# Gallus gallus PXYLP1 Uncharacterized protein

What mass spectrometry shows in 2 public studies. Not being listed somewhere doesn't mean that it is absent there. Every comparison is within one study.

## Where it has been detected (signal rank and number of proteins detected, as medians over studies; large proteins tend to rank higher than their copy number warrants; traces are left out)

chondrogenic micromass culture; #3100 of 5900 (1 study)

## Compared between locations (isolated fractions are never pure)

Gallus gallus embryo cells; migrasomes (collagen) vs cell body: 3.6× higher (n=3)
Gallus gallus embryo cells; migrasomes (trypsin) vs cell body: 2.6× higher (n=2)